**Glucose-6-phosphate isomerase (G6PI) in Salmo salar**

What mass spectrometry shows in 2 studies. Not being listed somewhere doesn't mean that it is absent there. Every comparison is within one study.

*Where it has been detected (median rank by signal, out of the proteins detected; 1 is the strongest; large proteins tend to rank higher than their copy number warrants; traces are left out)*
- telencephalon: #300 of 9700 (1 study)
- cerebellum: #340 of 9300 (1 study)
- medulla oblongata: #350 of 9100 (1 study)
- optic tectum: #380 of 9400 (1 study)
- skin mucus: #160 of 860 (1 study)
- pituitary gland: #950 of 9400 (1 study)